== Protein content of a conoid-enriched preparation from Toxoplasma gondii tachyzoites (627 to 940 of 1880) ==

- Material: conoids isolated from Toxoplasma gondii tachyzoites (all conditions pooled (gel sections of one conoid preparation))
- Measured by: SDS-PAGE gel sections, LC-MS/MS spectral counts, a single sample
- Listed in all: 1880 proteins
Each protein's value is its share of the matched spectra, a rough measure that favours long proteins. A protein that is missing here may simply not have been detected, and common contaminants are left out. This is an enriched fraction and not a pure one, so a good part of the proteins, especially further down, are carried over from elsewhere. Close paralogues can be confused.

- TGME49_293350 Mitochondrial carrier superfamily protein [A0A125YWM7] | 410 ppm
- TGME49_209890 Uncharacterized protein [A0A125YZQ5] | 410 ppm
- TGME49_242070 cAMP-dependent protein kinase regulatory subunit [A0A125YLM6] | 410 ppm
- TGME49_310290 Regulator of chromosome condensation (RCC1) repeat-containing protein [S8ES19] | 410 ppm
- TGME49_259115 ABC1 family protein [S8F159] | 410 ppm
- TGME49_204340 Transmembrane protein [S8F2P8] | 410 ppm
- TGME49_217540 RNA recognition motif-containing protein [A0A125YG07] | 410 ppm
- TGME49_309760 Uncharacterized protein [A0A125YL18] | 410 ppm
- TGME49_214080 Toxofilin [S8G4J8] | 410 ppm
- TGME49_310700 Serine/threonine-protein phosphatase [A0A125YY13] | 410 ppm
- ALV8 Alveolin domain containing intermediate filament IMC13 [A0A125YG72] | 410 ppm
- TGME49_245470 Mitotic checkpoint protein, BUB3 family protein [A0A125YYJ8] | 410 ppm
- TGME49_289970 Uncharacterized protein [S8F3D1] | 410 ppm
- TGME49_258826 Thioredoxin domain-containing protein [S8F409] | 410 ppm
- TGME49_286080 Elongation factor 2 family protein [S8GGS4] | 410 ppm
- TGME49_263730 Glycerol-3-phosphate dehydrogenase [S8GML9] | 410 ppm
- TGME49_286630 Redoxin domain-containing protein [A0A125YMB2] | 410 ppm
- TGME49_285210 Transmembrane protein [S8GQS8] | 410 ppm
- TGME49_211850 Uncharacterized protein [A0A125YRD9] | 410 ppm
- TGME49_315280 Uncharacterized protein [S8EXC8] | 410 ppm
- RPS17 Ribosomal protein RPS17 [A0A125YWE8] | 410 ppm
- TGME49_218940 Uncharacterized protein [S8G8Q0] | 410 ppm
- TGME49_320140 Ubiquinol-cytochrome c reductase hinge protein, putative [A0A125YU99] | 410 ppm
- TGME49_230520 Peptidyl-prolyl cis-trans isomerase [A0A125YLU4] | 410 ppm
- TGME49_246590 Uncharacterized protein [S8EV55] | 410 ppm
- RPS25 40S ribosomal protein S25 [S8GAY1] | 410 ppm
- TGME49_251810 Eukaryotic translation initiation factor 5A [A0A125YIS4] | 390 ppm
- TGME49_291650 Uncharacterized protein [S8G8L9] | 390 ppm
- TGME49_216620 EF hand domain-containing protein [A0A125YJZ8] | 390 ppm
- DDX39 RNA helicase [A0A125YNR2] | 390 ppm
- TGME49_239490 2-oxoisovalerate dehydrogenase subunit alpha [S8GG59] | 390 ppm
- TGME49_226580 Transmembrane protein [S8G616] | 390 ppm
- TGME49_214750 RAP domain-containing protein [S8G4E7] | 390 ppm
- TGME49_212270 Uncharacterized protein [S8ETY6] | 390 ppm
- RPS15A Ribosomal protein RPS15A [A0A125YJX2] | 390 ppm
- TGME49_314400 3-methyl-2-oxobutanoate dehydrogenase (2-methylpropanoyl-transferring) [A0A125YX31] | 390 ppm
- RPL44 Ribosomal protein RPL44 [A0A125YNY1] | 390 ppm
- TGME49_315570 Histone H1 [A0A125YI75] | 390 ppm
- TGME49_306350 Variable surface lipoprotein [S8EVK4] | 390 ppm
- TGME49_226870 Tubulin gamma chain [S8F111] | 390 ppm
- TGME49_276900 Transmembrane protein [S8EQ15] | 390 ppm
- TGME49_320100 RNA recognition motif-containing protein [A0A125YP27] | 390 ppm
- TGME49_293550 Uncharacterized protein [A0A125YSG0] | 390 ppm
- TGME49_216510 Thioredoxin, putative [S8EQ99] | 390 ppm
- TGME49_308970 Transmembrane protein [A0A125YT37] | 390 ppm
- TGME49_263280 Transmembrane protein [A0A125YWA3] | 390 ppm
- TGME49_315610 Uncharacterized protein [A0A125YNL3] | 390 ppm
- TGME49_269000 ABC transporter ATM1 [S8EXU2] | 390 ppm
- TGME49_321590 Transmembrane protein [S8GK59] | 390 ppm
- MDH L-lactate dehydrogenase [A0A125YSM5] | 390 ppm
- TGME49_224060 protein disulfide-isomerase [A0A125YVC1] | 390 ppm
- TGME49_227790 Alpha-1,3/1,6-mannosyltransferase ALG2 [S8F176] | 390 ppm
- TGME49_287220 Uncharacterized protein [S8GQZ4] | 390 ppm
- TGME49_221390 Uncharacterized protein [S8GJE3] | 390 ppm
- TGME49_280560 Selenide, water dikinase [A0A125YUJ3] | 390 ppm
- TGME49_254690 Phospholipase/carboxylesterase [S8FDB7] | 390 ppm
- TGME49_229030 Signal peptidase complex subunit 2 [S8GKQ0] | 390 ppm
- TGME49_287270 Transmembrane protein [A0A125YH90] | 390 ppm
- TGME49_253750 PLU-1 family protein [S8F7G4] | 360 ppm
- TGME49_235540 Eukaryotic initiation factor-2 beta, putative [A0A125YH36] | 360 ppm
- TGME49_242118 Myosin-light-chain kinase [S8EMV5] | 360 ppm
- TGME49_295360 Inner membrane complex protein 18 [A0A125YNR8] | 360 ppm
- TGME49_235730 Uncharacterized protein [A0A125YQF4] | 360 ppm
- TGME49_275860 Dense granule protein GRA12 [S8GJ92] | 360 ppm
- TGME49_312220 Mitochondrial inner membrane translocase subunit TIM17, putative [S8EUJ4] | 360 ppm
- TGME49_214600 Uncharacterized protein [S8G4F0] | 360 ppm
- ROP4 Rhoptry protein ROP4 [S8FFC5] | 360 ppm
- TGME49_263540 Uncharacterized protein [S8F898] | 360 ppm
- TGME49_244600 Uncharacterized protein [S8GPT0] | 360 ppm
- RPL15 Ribosomal protein L15 [A0A125YX57] | 360 ppm
- TGME49_203980 Uncharacterized protein [S8GE08] | 360 ppm
- TGME49_289380 Transmembrane protein [S8F388] | 360 ppm
- TGME49_273460 Eukaryotic translation initiation factor 3 subunit L [A0A125YVE4] | 360 ppm
- TGME49_235930 Domain K-type RNA binding proteins family protein [A0A125YQ54] | 360 ppm
- TGME49_205040 PGAP1 family protein [S8GDV6] | 360 ppm
- TGME49_229360 transaldolase [S8F088] | 360 ppm
- SCSA Succinate--CoA ligase [A0A125YS60] | 360 ppm
- TGME49_293730 DHHC zinc finger domain-containing protein [A0A125YY95] | 360 ppm
- TGME49_215060 Small GTP-binding protein sar1, putative [A0A125YHR0] | 360 ppm
- TGME49_249910 Mitochondria-associated granulocyte macrophage CSF signaling molecule, putative [A0A125YFU2] | 360 ppm
- TGME49_258730 Transmembrane protein [A0A125YGK6] | 360 ppm
- TGME49_291330 RNA recognition motif-containing protein [A0A125YM76] | 360 ppm
- TGME49_231440 LsmAD domain-containing protein [S8F652] | 360 ppm
- TGME49_260600 Pumilio-family RNA binding repeat-containing protein [S8F7J5] | 360 ppm
- TGME49_206480 Uncharacterized protein [A0A125YZ97] | 360 ppm
- TGME49_236140 Signal recognition particle domain protein [S8ETE6] | 360 ppm
- TGME49_310360 Transmembrane protein [A0A125YSJ0] | 360 ppm
- TGME49_314410 Aquarius, putative [S8G2P7] | 360 ppm
- SOD2 Superoxide dismutase [A0A125YNW0] | 360 ppm
- RPP2 Ribosomal protein RPP2 [A0A125YFT4] | 360 ppm
- TGME49_256090 Glycerophosphodiester phosphodiesterase family protein [S8F6R9] | 360 ppm
- TGME49_236970 SWI2/SNF2-containing PHD finger protein [S8EW83] | 360 ppm
- ALV10 Alveolin domain containing intermediate filament IMC8 [A0A125YGA3] | 360 ppm
- TGME49_215100 PP-loop family protein [S8EZD0] | 360 ppm
- TGME49_276990 Cytochrome b5 family heme/steroid binding domain-containing protein [A0A125YP82] | 360 ppm
- RPS12 40S ribosomal protein S12 [A0A125YN63] | 340 ppm
- TGME49_316340 Inner membrane complex protein 22 [A0A125YHU0] | 340 ppm
- TGME49_227450 Hydrolase, NUDIX family protein [S8GFM7] | 340 ppm
- TGME49_268370 Non-specific serine/threonine protein kinase [S8F440] | 340 ppm
- TGME49_263580 Bromodomain-containing protein [S8F505] | 340 ppm
- HSP21 Heat shock protein HSP21 [A0A125YS40] | 340 ppm
- TGME49_307810 Uncharacterized protein [S8EQQ8] | 340 ppm
- RPS13 Ribosomal protein RPS13 [A0A125YSG4] | 340 ppm
- SRS25 SAG-related sequence SRS25 [S8FBZ9] | 340 ppm
- TGME49_230430 Vesicle-associated membrane protein, putative [A0A125YLL7] | 340 ppm
- TGME49_260825 Uncharacterized protein [A0A125YP94] | 340 ppm
- SRS51 SAG-related sequence SRS51 [S8ESH7] | 340 ppm
- SRS29A SAG-related sequence SRS29A [S8GAG4] | 340 ppm
- TGME49_316255 Uncharacterized protein [S8GBG4] | 340 ppm
- TGME49_214770 Small GTP binding protein rab1a, putative [A0A125YLS2] | 340 ppm
- TGME49_286530 Transmembrane protein [S8GGP9] | 340 ppm
- TGME49_236160 Uncharacterized protein [S8GE16] | 340 ppm
- TGME49_204310 Transmembrane protein [S8GDY9] | 340 ppm
- AP2X7 AP2 domain transcription factor AP2X-7 [S8GDK2] | 340 ppm
- TGME49_283540 Uncharacterized protein [A0A125YJR9] | 340 ppm
- TGME49_310630 CDK5 regulatory subunit-associated protein 3 [A0A125YLY1] | 340 ppm
- TGME49_313140 isocitrate dehydrogenase (NADP(+)) [S8EUA8] | 340 ppm
- TGME49_216660 Mitochondrial carrier superfamily protein [A0A125YFT1] | 340 ppm
- TGME49_311240 DnaJ family chaperone, putative [A0A125YKU4] | 340 ppm
- TGME49_232090 3-hydroxyacyl-CoA dehydrogenase, NAD binding domain-containing protein [A0A125YLX3] | 340 ppm
- TGME49_314750 Ribosomal L1p/L10e family protein [A0A125YLK2] | 340 ppm
- TGME49_302000 Chaperone clp, putative [S8EMK0] | 340 ppm
- TGME49_246170 ARID/BRIGHT DNA binding domain-containing protein [S8ERL9] | 340 ppm
- TGME49_258640 Adenylate kinase superfamily protein [S8F768] | 340 ppm
- ALP2A Actin like protein ALP2a [A0A125YYA2] | 340 ppm
- ENR Enoyl-acyl carrier reductase ENR [A0A125YZR0] | 340 ppm
- TGME49_289360 Transmembrane protein [S8EWW9] | 340 ppm
- TGME49_226380 Transmembrane protein [S8EXL5] | 340 ppm
- TGME49_212250 Exonuclease 1 [S8G5D9] | 340 ppm
- TGME49_253650 DnaJ C terminal region domain-containing protein [S8GIX3] | 340 ppm
- TGME49_263740 ABC transporter transmembrane region domain-containing protein [S8GDA4] | 340 ppm
- ROP37 non-specific serine/threonine protein kinase [A0A125YK14] | 340 ppm
- TGME49_249630 Glutathione S-transferase, N-terminal domain-containing protein [S8EVR1] | 310 ppm
- TGME49_203370 Small-subunit processome Utp12 domain-containing protein [S8F2W4] | 310 ppm
- TGME49_248500 Nucleoporin Nup54 alpha-helical domain-containing protein [A0A125YJ23] | 310 ppm
- TGME49_294670 Eukaryotic translation initiation factor 3 subunit G [A0A125YLN3] | 310 ppm
- TGME49_319850 Splicing factor U2AF family SnRNP auxilary factor large subunit, RRM domain-containing protein [A0A125YLN8] | 310 ppm
- TGME49_220510 Uncharacterized protein [S8GH04] | 310 ppm
- TGME49_314000 Peptide-methionine (R)-S-oxide reductase [S8G2R7] | 310 ppm
- TGME49_259640 Nucleoporin autopeptidase [A0A125YI50] | 310 ppm
- TGME49_251500 Eukaryotic translation initiation factor 3 subunit H [A0A125YRK5] | 310 ppm
- TGME49_288000 Bacterial alpha-2-macroglobulin MG10 domain-containing protein [S8EWM8] | 310 ppm
- TGME49_253440 non-specific serine/threonine protein kinase [S8FAN7] | 310 ppm
- TGME49_225320 Transmembrane protein [S8GF26] | 310 ppm
- TGME49_221870 Uncharacterized protein [S8GJI9] | 310 ppm
- TGME49_226000 ATP synthase, putative [A0A125YRE3] | 310 ppm
- TGME49_242460 Mitochondrial carrier superfamily protein [A0A125YHX8] | 310 ppm
- TGME49_294930 Leucine rich repeat-containing protein [A0A125YW80] | 310 ppm
- TGME49_264610 RNA recognition motif-containing protein [S8EZL6] | 310 ppm
- TGME49_209108 Uncharacterized protein [S8GUS3] | 310 ppm
- TGME49_299780 Transmembrane protein [S8G1N9] | 310 ppm
- TGME49_260520 Uncharacterized protein [S8F4B9] | 310 ppm
- TGME49_240060 Uncharacterized protein [A0A125YYK6] | 310 ppm
- TGME49_254120 Autophagy-related protein [A0A125YKY6] | 310 ppm
- TGME49_213310 Transmembrane protein [S8F5U2] | 310 ppm
- TGME49_231480 GCN1, putative [S8GK91] | 310 ppm
- TGME49_286620 S1 RNA binding domain-containing protein [S8GGP0] | 310 ppm
- TGME49_297120 Uncharacterized protein [S8FBD0] | 310 ppm
- TGME49_204350 GTPase [S8GN97] | 310 ppm
- TGME49_226500 Transmembrane protein [S8G606] | 310 ppm
- TGME49_269690 Transmembrane protein [S8F4H5] | 310 ppm
- PYKII pyruvate kinase [A0A125YUJ7] | 310 ppm
- TGME49_265310 Heat shock protein 40, putative [A0A125YIC6] | 310 ppm
- TGME49_254030 Zinc finger CDGSH-type domain-containing protein [A0A125YQF2] | 310 ppm
- CEP250 Centrosome-associated protein CEP250 [S8GH32] | 310 ppm
- TGME49_242020 mannosyl-oligosaccharide glucosidase [S8GPY2] | 290 ppm
- TGME49_207720 Nrap protein [S8GKT4] | 290 ppm
- TGME49_281640 Transmembrane protein [S8GEV9] | 290 ppm
- TGME49_213010 Uncharacterized protein [S8GRI2] | 290 ppm
- TGME49_298020 RNA helicase [S8GUE5] | 290 ppm
- TGME49_289830 Eukaryotic translation initiation factor 3 subunit I [A0A125YIM1] | 290 ppm
- TGME49_220240 Transmembrane protein [S8GRB2] | 290 ppm
- RPL34 Ribosomal protein RPL34 [A0A125YXF3] | 290 ppm
- TGME49_205360 Transmembrane protein [S8GDT3] | 290 ppm
- ARF1 ADP ribosylation factor ARF1 [S8GTP2] | 290 ppm
- TGME49_271970 Glideosome-associated protein with multiple-membrane spans GAPM3 [S8G9V3] | 290 ppm
- TGME49_226570 Uncharacterized protein [A0A125YGY9] | 290 ppm
- TGME49_211030 Uncharacterized protein [A0A125YG59] | 290 ppm
- TGME49_313410 Proteasome 26S regulatory subunit [S8ERE3] | 290 ppm
- TGME49_224610 GYF domain-containing protein [S8G5L8] | 290 ppm
- TGME49_269200 Crooked neck family 1 protein isoform 2, putative [S8EY47] | 290 ppm
- TGME49_209210 K Homology domain-containing protein [S8FEY2] | 290 ppm
- TGME49_266620 Thioredoxin domain-containing protein [A0A125YSV3] | 290 ppm
- TGME49_222170 Dense-granule antigen DG32 [S8GTZ8] | 290 ppm
- TGME49_290940 Transmembrane 9 superfamily member [S8GHX4] | 290 ppm
- RPL28 Ribosomal protein RPL28 [S8F371] | 290 ppm
- TGME49_249690 Uncharacterized protein [A0A125YS66] | 290 ppm
- TGME49_300260 threonine--tRNA ligase [S8EWL8] | 290 ppm
- TGME49_284190 pyruvate carboxylase [S8F846] | 290 ppm
- TGME49_282070 Uncharacterized protein [S8GP80] | 290 ppm
- TGME49_209020 Uncharacterized protein [S8GKK4] | 290 ppm
- TGME49_279420 Tsp1 domain TSP12 (Precursor),related protein [S8G720] | 290 ppm
- TGME49_221660 RNA helicase [S8GJH3] | 290 ppm
- TGME49_213000 Replication factor C, subunit 5, putative [S8FBY4] | 290 ppm
- TGME49_264430 Uncharacterized protein [S8G7X1] | 290 ppm
- TGME49_205010 U2 small nuclear ribonucleoprotein family protein, putative [S8F8W2] | 290 ppm
- SRS20A SAG-related sequence SRS20A [S8FBM7] | 290 ppm
- TGME49_225150 Transmembrane protein [S8EXB9] | 290 ppm
- TGME49_246220 LITAF domain-containing protein [S8EV43] | 290 ppm
- TGME49_299060 Sodium/hydrogen exchanger NHE2 [A0A125YQE3] | 290 ppm
- TGME49_313440 Transmembrane protein [A0A125YI56] | 290 ppm
- TGME49_223910 Acyltransferase domain-containing protein [A0A125YL01] | 290 ppm
- TGME49_294980 Transmembrane protein [A0A125YGY3] | 290 ppm
- TGME49_202610 Protein phosphatase 2C domain-containing protein [S8GEE0] | 290 ppm
- TGME49_304760 RNA recognition motif-containing protein [S8GDK9] | 290 ppm
- TGME49_272640 Eukaryotic initiation factor-2B, epsilon subunit, putative [S8G9Z9] | 290 ppm
- TGME49_309265 Oxidoreductase, short chain dehydrogenase/reductase family protein [S8G3V4] | 290 ppm
- TGME49_297470 Myosin light chain 2, putative [S8FBF7] | 290 ppm
- TGME49_231350 glutamine--fructose-6-phosphate transaminase (isomerizing) [S8F2U3] | 290 ppm
- TGME49_267430 DnaJ domain-containing protein [S8EVU5] | 290 ppm
- TGME49_246982 ALG11 mannosyltransferase N-terminal domain-containing protein [S8EV72] | 290 ppm
- TGME49_266090 Transmembrane protein [A0A125YZ44] | 290 ppm
- TGME49_293900 Sporozoite protein with an altered thrombospondin repeat SPATR [A0A125YR89] | 290 ppm
- CLP1 Chitinase-like protein CLP1 [A0A125YKR8] | 290 ppm
- TGME49_239800 Uncharacterized protein [S8F4N2] | 290 ppm
- TGME49_304955 Serine/threonine specific protein phosphatase [S8G6N7] | 290 ppm
- TGME49_270930 Transcription factor/nuclear export subunit 2 [S8F4P7] | 290 ppm
- TGME49_259200 Na+/H+ exchanger NHE1 [S8F167] | 290 ppm
- TGME49_213900 Regulator of chromosome condensation RCC1 [A0A125YSM6] | 290 ppm
- TGME49_292975 Uncharacterized protein [A0A125YQR9] | 290 ppm
- TGME49_215910 Bacterial alpha-2-macroglobulin MG10 domain-containing protein [A0A125YHY7] | 290 ppm
- TGME49_304500 Transmembrane protein [A0A125YXJ4] | 260 ppm
- TGME49_214220 Uncharacterized protein [S8GDR1] | 260 ppm
- TGME49_320600 Cold-shock DNA-binding domain-containing protein [S8GSM3] | 260 ppm
- TGME49_215010 Protease prsW family protein [S8EZD4] | 260 ppm
- TGME49_233520 RNA helicase [A0A125YS58] | 260 ppm
- SPT6 Transcription elongation factor SPT6 [S8ESH5] | 260 ppm
- TGME49_291180 Chorein N-terminal domain-containing protein [S8F0C5] | 260 ppm
- GCN5B histone acetyltransferase [S8F3V2] | 260 ppm
- TGME49_318460 P-type ATPase A domain-containing protein [S8F9H9] | 260 ppm
- TGME49_266435 Uncharacterized protein [S8G7E2] | 260 ppm
- TGME49_293590 Nodulation protein E [A0A125YFZ8] | 260 ppm
- TGME49_251690 serine--tRNA ligase [A0A125YTP8] | 260 ppm
- TGME49_249702 MC family transporter, putative [A0A125YVW4] | 260 ppm
- TGME49_216680 Ankyrin repeat-containing protein [S8EQB0] | 260 ppm
- TGME49_252990 Uncharacterized protein [S8F7M6] | 260 ppm
- TGME49_285150 IQ calmodulin-binding motif domain-containing protein [S8GGF3] | 260 ppm
- TGME49_288530 NOL1/NOP2/sun family protein [S8EZR0] | 260 ppm
- TGME49_254940 MIF4G domain-containing protein [S8GIF7] | 260 ppm
- TGME49_226430 Reticulon-like protein [S8F0X6] | 260 ppm
- TGME49_257530 Transporter, major facilitator family protein [A0A125YHI0] | 260 ppm
- TGME49_210408 HMG (High mobility group) box domain-containing protein [A0A125YGR9] | 260 ppm
- TGME49_247960 Uncharacterized protein [S8EVC8] | 260 ppm
- TGME49_248460 Ubiquitin, putative [A0A125YL83] | 260 ppm
- CDPK1 non-specific serine/threonine protein kinase [A0A125YH30] | 260 ppm
- TGME49_301270 Tyrosine kinase-like (TKL) protein [A0A125YK18] | 260 ppm
- TGME49_291590 MYND-type domain-containing protein [A0A125YZI4] | 260 ppm
- TGME49_222860 Eukaryotic translation initiation factor 3 subunit B [A0A125YS99] | 260 ppm
- TGME49_221510 Uncharacterized protein [A0A125YPT9] | 260 ppm
- TGME49_314780 Myosin G [A0A125YV37] | 260 ppm
- TGME49_277910 Thrombospondin type 1 domain-containing protein [S8GAM2] | 260 ppm
- TGME49_236510 GAF domain-containing protein [S8G4T1] | 260 ppm
- TGME49_267700 Uncharacterized protein [S8F233] | 260 ppm
- TGME49_318730 Glycosyl transferase [A0A125YMZ8] | 260 ppm
- SRS52A SAG-related sequence SRS52A [A0A125YJA5] | 260 ppm
- TGME49_262070 KRR1 small subunit processome component [A0A125YI24] | 260 ppm
- RPL36 60S ribosomal protein L36 [A0A125YHS3] | 260 ppm
- TGME49_290980 serine C-palmitoyltransferase [A0A125YFZ0] | 260 ppm
- TGME49_263180 Myosin D [A0A125YIS8] | 260 ppm
- TGME49_288630 Nucleosome assembly protein (NAP), putative [A0A125YGQ7] | 260 ppm
- TGME49_210960 Replication factor C subunit 4, putative [A0A125YWJ7] | 260 ppm
- TGME49_289000 Uncharacterized protein [S8GHG2] | 260 ppm
- TGME49_204160 Eukaryotic translation initiation factor 2A [S8GDZ2] | 260 ppm
- TGME49_286920 SWIRM domain-containing protein [S8FBF5] | 260 ppm
- TGME49_287180 Uncharacterized protein [S8F8A7] | 260 ppm
- SFI1 Centrin-binding protein SFI1 [S8F258] | 260 ppm
- TGME49_254370 guanylate cyclase [S8GT16] | 260 ppm
- TGME49_203940 ABC1 protein [S8GNC9] | 260 ppm
- TGME49_209160 Glycylpeptide N-tetradecanoyltransferase [A0A125YVL2] | 260 ppm
- TGME49_278660 P-type sodium-transporting ATPase4 [S8EPT0] | 260 ppm
- TGME49_234360 DNA topoisomerase I [S8F040] | 260 ppm
- TGME49_232180 UBA/TS-N domain-containing protein [S8F601] | 260 ppm
- TGME49_206710 Uncharacterized protein [S8F8M9] | 260 ppm
- TGME49_203240 C2 domain-containing protein [S8GE76] | 260 ppm
- TGME49_297460 Uncharacterized protein [S8GJX1] | 260 ppm
- TGME49_266970 Ubiquitin-like domain-containing protein [S8EVY2] | 240 ppm
- TGME49_242830 XRN 5'-3' exonuclease N-terminus protein [A0A125YXQ5] | 240 ppm
- AP2XII1 AP2 domain transcription factor AP2XII-1 [S8EQW3] | 240 ppm
- TGME49_310130 Spc97 / Spc98 family protein [A0A125YY96] | 240 ppm
- TGME49_264450 DNA topoisomerase [A0A125YU26] | 240 ppm
- TGME49_226600 Syntaxin 5, putative [A0A125YTW0] | 240 ppm
- IMPDH Inosine-5'-monophosphate dehydrogenase [A0A125YHW6] | 240 ppm
- TGME49_270810 Uncharacterized protein [S8EYE7] | 240 ppm
- TGME49_232150 Uncharacterized protein [S8EZT1] | 240 ppm
- TGME49_310000 Membrane protein, putative [A0A125YM56] | 240 ppm
- TPI-II Triosephosphate isomerase [A0A125YP67] | 240 ppm
- TGME49_278975 ICE family protease (Caspase) p20 domain-containing protein [S8ESH8] | 240 ppm
- TGME49_217820 Eukaryotic translation initiation factor 3 subunit M [A0A125YQV0] | 240 ppm
- TGME49_254490 Sel1 repeat-containing protein [S8F782] | 240 ppm
- RPSA Small ribosomal subunit protein uS2 [A0A125YJG2] | 240 ppm
- PRF Profilin [A0A125YS70] | 240 ppm
- TGME49_265180 Uncharacterized protein [A0A125YTR6] | 240 ppm
- TGME49_289650 phosphoenolpyruvate carboxykinase (ATP) [A0A125YIU8] | 240 ppm
- TGME49_226068 DnaJ domain-containing protein [A0A125YK57] | 240 ppm
- PFKII Pyrophosphate--fructose 6-phosphate 1-phosphotransferase [A0A125YKV6] | 240 ppm
- TGME49_208530 Nicotinate phosphoribosyltransferase [A0A125YMB6] | 240 ppm
- TGME49_312530 Splicing factor, CC1 family protein [A0A125YMG0] | 240 ppm
- TGME49_216260 Translation initiation factor eIF2B subunit gamma [A0A125YNU3] | 240 ppm
- ROP35 non-specific serine/threonine protein kinase [A0A125YSR3] | 240 ppm
- TBL1 Transducin beta-like protein TBL1 [A0A125YX34] | 240 ppm
- TGME49_295450 Sjoegren syndrome nuclear autoantigen 1 family protein [A0A125YRV3] | 240 ppm
- TGME49_222410 Lipase maturation factor 2 [A0A125YYE1] | 240 ppm
- TGME49_249970 Uncharacterized protein [A0A125YY72] | 240 ppm
- TGME49_314260 Transmembrane protein [A0A125YJB2] | 240 ppm
- TGME49_280770 Regulator of chromosome condensation (RCC1) repeat-containing protein [A0A125YQT3] | 240 ppm
- TGME49_288860 RuvB-like helicase [A0A125YQV8] | 240 ppm
- vtc2 Vacuolar transporter chaperone complex subunit 2 [A0A125YS36] | 240 ppm
- TGME49_313990 CBF/Mak21 family protein [S8ERA3] | 240 ppm
- TGME49_265770 Uncharacterized protein [S8EW80] | 240 ppm
- TGME49_288680 Endonuclease IV APN [S8EZS4] | 240 ppm
- TGME49_228150 Uncharacterized protein [S8F1C5] | 240 ppm
- TGME49_244350 DnaJ domain-containing protein [S8F426] | 240 ppm
- TGME49_273640 Uncharacterized protein [S8F596] | 240 ppm
- TGME49_268570 Zinc finger (CCCH type) motif-containing protein [S8GIG3] | 240 ppm